**Homo sapiens Centrosomal protein CEP57L1 (CEP57L1)**

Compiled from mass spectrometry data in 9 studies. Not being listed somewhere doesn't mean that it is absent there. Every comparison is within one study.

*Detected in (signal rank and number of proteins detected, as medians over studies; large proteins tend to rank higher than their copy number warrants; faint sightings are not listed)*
K562 cells: #4000 of 8200 (3 studies, 1900 to 4800)

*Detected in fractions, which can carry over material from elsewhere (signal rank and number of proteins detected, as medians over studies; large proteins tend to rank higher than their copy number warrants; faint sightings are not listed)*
KE-37 cells, centrosomes: #380 of 3000 (1 study)

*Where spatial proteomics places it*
mitochondrion (UniProt gives cytoplasm and cytoskeleton): NCI-H2009 cells
centrosome: HEK293 cells

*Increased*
human IMR90 lung fibroblasts; 8 uM Bortezomib (4 h) vs untreated, senescent cells: quantified only in Senescent + Bortezomib (n=4)

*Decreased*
proliferative early-passage human IMR90 lung fibroblasts; serum starvation (0.01% FBS, 1 day) vs complete medium: quantified only in untreated (n=3)
human PaTu-8988T pancreatic cancer cells; 5 uM brequinar (24 h) vs DMSO: 1.8-fold (n=3)
PMA-differentiated human THP-1 macrophages; MVA infection (12 h) vs mock-infected (12 h): 1.7-fold (n=2)
PMA-differentiated human THP-1 macrophages; MVA infection with cytosine arabinoside (12 h) vs mock-infected (12 h): 1.7-fold (n=2)